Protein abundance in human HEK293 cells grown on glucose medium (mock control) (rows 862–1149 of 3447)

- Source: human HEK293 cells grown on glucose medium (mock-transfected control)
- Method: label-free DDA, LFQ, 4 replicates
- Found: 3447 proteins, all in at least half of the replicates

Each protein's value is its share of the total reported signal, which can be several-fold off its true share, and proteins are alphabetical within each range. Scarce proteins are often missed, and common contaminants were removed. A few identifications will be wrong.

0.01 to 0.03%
- 3-ketoacyl-CoA thiolase, mitochondrial (ACAA2)
- Medium-chain specific acyl-CoA dehydrogenase, mitochondrial (ACADM)
- Fatty acid CoA ligase Acsl3 (ACSL3)
- Alpha-actinin-1 (ACTN1)
- Alpha-centractin (ACTR1A)
- Adenosine kinase (ADK)
- Adenylosuccinate lyase (ADSL)
- Acylglycerol kinase, mitochondrial (AGK)
- Neuroblast differentiation-associated protein AHNAK (AHNAK)
- Aflatoxin B1 aldehyde reductase member 2 (AKR7A2)
- Retinal dehydrogenase 2 (ALDH1A2)
- Aldehyde dehydrogenase X, mitochondrial (ALDH1B1)
- Ankyrin repeat and LEM domain-containing protein 2 (ANKLE2)
- AP-1 complex subunit mu-1 (AP1M1)
- AP-2 complex subunit alpha-1 (AP2A1)
- AP-2 complex subunit beta (AP2B1)
- Adipocyte plasma membrane-associated protein (APMAP)
- Actin-related protein 2/3 complex subunit 1A (ARPC1A)
- ATPase inhibitor, mitochondrial (ATP5IF1)
- ATP synthase F(0) complex subunit g, mitochondrial (ATP5MG)
- ATP synthase peripheral stalk subunit F6, mitochondrial (ATP5PF)
- Ataxin-10 (ATXN10)
- BAG family molecular chaperone regulator 2 (BAG2)
- Large proline-rich protein BAG6 (BAG6)
- Tyrosine-protein kinase BAZ1B (BAZ1B)
- Biliverdin reductase A (BLVRA)
- Flavin reductase (NADPH) (BLVRB)
- Ribosome biogenesis protein BOP1 (BOP1)
- 3'(2'),5'-bisphosphate nucleotidase 1 (BPNT1)
- Bromodomain-containing protein 2 (BRD2)
- eIF5-mimic protein 2 (BZW1)
- Carbonic anhydrase 2 (CA2)
- Calpain-2 catalytic subunit (CAPN2)
- F-actin-capping protein subunit alpha-2 (CAPZA2)
- Cell division cycle and apoptosis regulator protein 1 (CCAR1)
- Coiled-coil domain-containing protein 124 (CCDC124)
- CD2-associated protein (CD2AP)
- Cyclin-dependent kinase 4 (CDK4)
- Cyclin-dependent kinase inhibitor 2A (CDKN2A)
- Protein CDV3 homolog (CDV3)
- MICOS complex subunit MIC19 (CHCHD3)
- Calcium homeostasis endoplasmic reticulum protein (CHERP)
- Chloride intracellular channel protein 4 (CLIC4)
- Clathrin interactor 1 (CLINT1)
- Clathrin light chain A (CLTA)
- Clustered mitochondria protein homolog (CLUH)
- Cytosolic non-specific dipeptidase (CNDP2)
- Calponin-3 (CNN3)
- CCR4-NOT transcription complex subunit 1 (CNOT1)
- Protein canopy homolog 2 (CNPY2)
- Coatomer subunit epsilon (COPE)
- Coatomer subunit gamma-2 (COPG2)
- COP9 signalosome complex subunit 2 (COPS2)
- COP9 signalosome complex subunit 3 (COPS3)
- COP9 signalosome complex subunit 6 (COPS6)
- Cytochrome c oxidase subunit 5B, mitochondrial (COX5B)
- Cytochrome c oxidase subunit 6B1 (COX6B1)
- Oxygen-dependent coproporphyrinogen-III oxidase, mitochondrial (CPOX)
- Cleavage stimulation factor subunit 2 (CSTF2)
- Catenin alpha-1 (CTNNA1)
- Cullin-1 (CUL1)
- Cullin-4B (CUL4B)
- Acyl-CoA-binding protein (DBI)
- Drebrin-like protein (DBNL)
- DCN1-like protein 5 (DCUN1D5)
- ATP-dependent RNA helicase DDX19A (DDX19A/DDX19B)
- Probable ATP-dependent RNA helicase DDX20 (DDX20)
- Probable ATP-dependent RNA helicase DDX23 (DDX23)
- ATP-dependent RNA helicase DDX24 (DDX24)
- ATP-dependent RNA helicase DDX39A (DDX39A)
- ATP-dependent RNA helicase DDX50 (DDX50)
- Probable ATP-dependent RNA helicase DDX56 (DDX56)
- Dihydrofolate reductase (DHFR)
- Protein diaphanous homolog 1 (DIAPH1)
- Exosome complex exonuclease RRP44 (DIS3)
- Dihydrolipoyllysine-residue acetyltransferase component of pyruvate dehydrogenase complex, mitochondrial (DLAT)
- Dihydrolipoyllysine-residue succinyltransferase component of 2-oxoglutarate dehydrogenase complex, mitochondrial (DLST)
- DnaJ homolog subfamily B member 1 (DNAJB1)
- DnaJ homolog subfamily B member 11 (DNAJB11)
- Developmentally-regulated GTP-binding protein 1 (DRG1)
- Thymidylate kinase (DTYMK)
- Cytoplasmic dynein 1 light intermediate chain 1 (DYNC1LI1)
- Proteasome adapter and scaffold protein ECM29 (ECPAS)
- Early endosome antigen 1 (EEA1)
- Eukaryotic translation elongation factor 1 epsilon-1 (EEF1E1)
- Eukaryotic translation initiation factor 2A (EIF2A)
- Eukaryotic translation initiation factor 3 subunit J (EIF3J)
- Eukaryotic translation initiation factor 4E (EIF4E)
- Eukaryotic translation initiation factor 4 gamma 2 (EIF4G2)
- Eukaryotic translation initiation factor 4 gamma 3 (EIF4G3)
- Eukaryotic translation initiation factor 5 (EIF5)
- Emerin (EMD)
- Ribosomal RNA small subunit methyltransferase NEP1 (EMG1)
- Alpha-endosulfine (ENSA)
- Epoxide hydrolase 1 (EPHX1)
- Erlin-2 (ERLIN2)
- Endoplasmic reticulum resident protein 29 (ERP29)
- Endoplasmic reticulum resident protein 44 (ERP44)
- RNA-binding protein EWS (EWSR1)
- Fanconi anemia group I protein (FANCI)
- Fumarate hydratase, mitochondrial (FH)
- Peptidyl-prolyl cis-trans isomerase FKBP5 (FKBP5)
- Glucose-6-phosphate 1-dehydrogenase (G6PD)
- Rab GDP dissociation inhibitor alpha (GDI1)
- Glyoxalase domain-containing protein 4 (GLOD4)
- Guanine nucleotide-binding protein G(i) subunit alpha-2 (GNAI2)
- COP9 signalosome complex subunit 1 (GPS1)
- Growth factor receptor-bound protein 2 (GRB2)
- GrpE protein homolog 1, mitochondrial (GRPEL1)
- G-rich sequence factor 1 (GRSF1)
- HLA class I histocompatibility antigen, A alpha chain (HLA-A)
- High mobility group protein B3 (HMGB3)
- Heterochromatin protein 1-binding protein 3 (HP1BP3)
- Very-long-chain 3-oxoacyl-CoA reductase (HSD17B12)
- Isoleucine--tRNA ligase, mitochondrial (IARS2)
- Insulin-degrading enzyme (IDE)
- Importin-9 (IPO9)
- Inosine triphosphate pyrophosphatase (ITPA)
- Isovaleryl-CoA dehydrogenase, mitochondrial (IVD)
- Kinesin-like protein KIF11 (KIF11)
- KIF-binding protein (KIFBP)
- Kinesin light chain 1 (KLC1)
- KRR1 small subunit processome component homolog (KRR1)
- Plastin-2 (LCP1)
- Mitochondrial proton/calcium exchanger protein (LETM1)
- LIM domain and actin-binding protein 1 (LIMA1)
- Protein lin-7 homolog C (LIN7C)
- Microtubule-actin cross-linking factor 1, isoforms 1/2/3/4/5 (MACF1)
- Core histone macro-H2A.2 (MACROH2A2)
- Mitotic spindle assembly checkpoint protein MAD2A (MAD2L1)
- Methionine adenosyltransferase 2 subunit beta (MAT2B)
- Malignant T-cell-amplified sequence 1 (MCTS1)
- Methionine aminopeptidase 2 (METAP2)
- Double-strand break repair protein MRE11 (MRE11)
- Large ribosomal subunit protein bL12m (MRPL12)
- Metastasis-associated protein MTA1 (MTA1)
- Protein LYRIC (MTDH)
- MYG1 exonuclease (MYG1)
- Myosin regulatory light chain 12A (MYL12A/MYL12B/MYL9)
- Unconventional myosin-VI (MYO6)
- N-acetylneuraminate-9-phosphate synthase (NANS)
- NAD(P)H-hydrate epimerase (NAXE)
- Protein NDRG1 (NDRG1)
- Acyl carrier protein, mitochondrial (NDUFAB1)
- NADH dehydrogenase [ubiquinone] iron-sulfur protein 2, mitochondrial (NDUFS2)
- Na(+)/H(+) exchange regulatory cofactor NHE-RF1 (NHERF1)
- MKI67 FHA domain-interacting nucleolar phosphoprotein (NIFK)
- 60S ribosome subunit biogenesis protein NIP7 homolog (NIP7)
- NF-kappa-B-repressing factor (NKRF)
- Glycylpeptide N-tetradecanoyltransferase 1 (NMT1)
- NAD(P) transhydrogenase, mitochondrial (NNT)
- Nucleolar complex protein 2 homolog (NOC2L)
- Nucleolar complex protein 3 homolog (NOC3L)
- Nucleolar protein 14 (NOP14)
- Nucleoplasmin-3 (NPM3)
- NSFL1 cofactor p47 (NSFL1C)
- Acyl-coenzyme A diphosphatase NUDT19 (NUDT19)
- Nuclear pore complex protein Nup153 (NUP153)
- Nuclear pore membrane glycoprotein 210 (NUP210)
- Nuclear pore complex protein Nup214 (NUP214)
- Nuclear pore complex protein Nup50 (NUP50)
- Nuclear pore complex protein Nup98-Nup96 (NUP98)
- Ubiquitin thioesterase OTUB1 (OTUB1)
- Succinyl-CoA:3-ketoacid coenzyme A transferase 1, mitochondrial (OXCT1)
- Platelet-activating factor acetylhydrolase IB subunit beta (PAFAH1B1)
- Platelet-activating factor acetylhydrolase IB subunit alpha2 (PAFAH1B2)
- Platelet-activating factor acetylhydrolase IB subunit alpha1 (PAFAH1B3)
- Serine/threonine-protein kinase PAK 2 (PAK2)
- Serine/threonine-protein kinase PAK 4 (PAK4)
- Pericentriolar material 1 protein (PCM1)
- PEST proteolytic signal-containing nuclear protein (PCNP)
- 28 kDa heat- and acid-stable phosphoprotein (PDAP1)
- Pyridoxal kinase (PDXK)
- Prefoldin subunit 1 (PFDN1)
- Prefoldin subunit 2 (PFDN2)
- Prefoldin subunit 6 (PFDN6)
- ATP-dependent 6-phosphofructokinase, muscle type (PFKM)
- Phosphoglucomutase-1 (PGM1)
- PHD finger protein 6 (PHF6)
- Peptidyl-prolyl cis-trans isomerase NIMA-interacting 1 (PIN1)
- Peptidyl-prolyl cis-trans isomerase NIMA-interacting 4 (PIN4)
- Presequence protease, mitochondrial (PITRM1)
- Pleiotropic regulator 1 (PLRG1)
- Mitochondrial-processing peptidase subunit alpha (PMPCA)
- Polyribonucleotide nucleotidyltransferase 1, mitochondrial (PNPT1)
- Polymerase delta-interacting protein 3 (POLDIP3)
- DNA-directed RNA polymerase II subunit RPB1 (POLR2A)
- DNA-directed RNA polymerase II subunit RPB2 (POLR2B)
- Suppressor of SWI4 1 homolog (PPAN)
- Prolyl endopeptidase (PREP)
- cAMP-dependent protein kinase type II-alpha regulatory subunit (PRKAR2A)
- U4/U6 small nuclear ribonucleoprotein Prp4 (PRPF4)
- Pre-mRNA-processing factor 40 homolog A (PRPF40A)
- 26S proteasome non-ATPase regulatory subunit 14 (PSMD14)
- 26S proteasome non-ATPase regulatory subunit 7 (PSMD7)
- 26S proteasome non-ATPase regulatory subunit 8 (PSMD8)
- Proteasome activator complex subunit 1 (PSME1)
- Proteasome inhibitor PI31 subunit (PSMF1)
- Tyrosine-protein phosphatase non-receptor type 1 (PTPN1)
- Periodic tryptophan protein 1 homolog (PWP1)
- Periodic tryptophan protein 2 homolog (PWP2)
- Glycogen phosphorylase, brain form (PYGB)
- Ras-related protein Rab-14 (RAB14)
- Ras-related protein Rab-2A (RAB2A)
- mRNA export factor RAE1 (RAE1)
- RNA-binding protein 12 (RBM12)
- RNA-binding protein 25 (RBM25)
- RNA-binding protein 4 (RBM4)
- Reticulocalbin-2 (RCN2)
- ATP-dependent DNA helicase Q1 (RECQL)
- RNA-binding protein RO60 (RO60)
- Replication protein A 14 kDa subunit (RPA3)
- Ribosome production factor 2 homolog (RPF2)
- Large ribosomal subunit protein eL38 (RPL38)
- Ribosomal protein uL30-like (RPL7L1)
- Ribosomal protein S6 kinase alpha-3 (RPS6KA3)
- Ribosome-binding protein 1 (RRBP1)
- Phosphatidylinositol-3-phosphatase SAC1 (SACM1L)
- Deoxynucleoside triphosphate triphosphohydrolase SAMHD1 (SAMHD1)
- Serine--tRNA ligase, mitochondrial (SARS2)
- Ribosome maturation protein SBDS (SBDS)
- Sterol carrier protein 2 (SCP2)
- Protein SEC13 homolog (SEC13)
- SEC23-interacting protein (SEC23IP)
- Protein transport protein Sec31A (SEC31A)
- Translocation protein SEC63 homolog (SEC63)
- Septin-9 (SEPTIN9)
- Splicing factor 1 (SF1)
- Small glutamine-rich tetratricopeptide repeat-containing protein alpha (SGTA)
- Superkiller complex protein 8 (SKIC8)
- Neutral amino acid transporter B(0) (SLC1A5)
- Electrogenic aspartate/glutamate antiporter SLC25A13, mitochondrial (SLC25A13)
- ADP/ATP translocase 3 (SLC25A6)
- SRA stem-loop-interacting RNA-binding protein, mitochondrial (SLIRP)
- STE20-like serine/threonine-protein kinase (SLK)
- SWI/SNF-related matrix-associated actin-dependent regulator of chromatin subfamily A member 4 (SMARCA4)
- Structural maintenance of chromosomes flexible hinge domain-containing protein 1 (SMCHD1)
- U2 small nuclear ribonucleoprotein B'' (SNRPB2)
- U1 small nuclear ribonucleoprotein C (SNRPC)
- SNW domain-containing protein 1 (SNW1)
- Sorting nexin-3 (SNX3)
- Signal recognition particle subunit SRP54 (SRP54)
- Signal recognition particle subunit SRP68 (SRP68)
- Signal recognition particle subunit SRP72 (SRP72)
- Signal recognition particle receptor subunit alpha (SRPRA)
- Signal recognition particle receptor subunit beta (SRPRB)
- Serine/arginine-rich splicing factor 10 (SRSF10)
- Serine/arginine-rich splicing factor 11 (SRSF11)
- Dolichyl-diphosphooligosaccharide--protein glycosyltransferase subunit STT3A (STT3A)
- Succinate--CoA ligase [ADP-forming] subunit beta, mitochondrial (SUCLA2)
- Succinate--CoA ligase [ADP/GDP-forming] subunit alpha, mitochondrial (SUCLG1)
- Small ubiquitin-related modifier 1 (SUMO1)
- Transcription elongation factor SPT6 (SUPT6H)
- Transducin beta-like protein 3 (TBL3)
- Testin (TES)
- Thimet oligopeptidase (THOP1)
- Mitochondrial import inner membrane translocase subunit Tim13 (TIMM13)
- Transmembrane 9 superfamily member 3 (TM9SF3)
- Transmembrane emp24 domain-containing protein 10 (TMED10)
- Transmembrane protein 43 (TMEM43)
- DNA topoisomerase 2-beta (TOP2B)
- Tumor protein D54 (TPD52L2)
- E3 ubiquitin/ISG15 ligase TRIM25 (TRIM25)
- tRNA methyltransferase 10 homolog C (TRMT10C)
- Alpha-taxilin (TXLNA)
- Thioredoxin domain-containing protein 12 (TXNDC12)
- Thioredoxin domain-containing protein 17 (TXNDC17)
- Thioredoxin-like protein 1 (TXNL1)
- (E3-independent) E2 ubiquitin-conjugating enzyme (UBE2O)
- Ubiquilin-2 (UBQLN2)
- Nucleolar transcription factor 1 (UBTF)
- Ubiquitin carboxyl-terminal hydrolase isozyme L3 (UCHL3)
- General vesicular transport factor p115 (USO1)
- Ubiquitin carboxyl-terminal hydrolase 39 (USP39)
- Ubiquitin carboxyl-terminal hydrolase 9X (USP9X)
- U3 small nucleolar RNA-associated protein 18 homolog (UTP18)
- Vesicle-associated membrane protein-associated protein B/C (VAPB)
- Prefoldin subunit 3 (VBP1)
- Vacuolar protein sorting-associated protein 26A (VPS26A)
- Vacuolar protein sorting-associated protein 29 (VPS29)
- Serine/threonine-protein kinase VRK1 (VRK1)
- WD repeat-containing protein 18 (WDR18)
- WD repeat-containing protein 43 (WDR43)
- Methylosome protein WDR77 (WDR77)
- WD repeat-containing protein 82 (WDR82)
- Exportin-7 (XPO7)
- Zinc finger CCCH-type antiviral protein 1 (ZC3HAV1)
- BUB3-interacting and GLEBS motif-containing protein ZNF207 (ZNF207)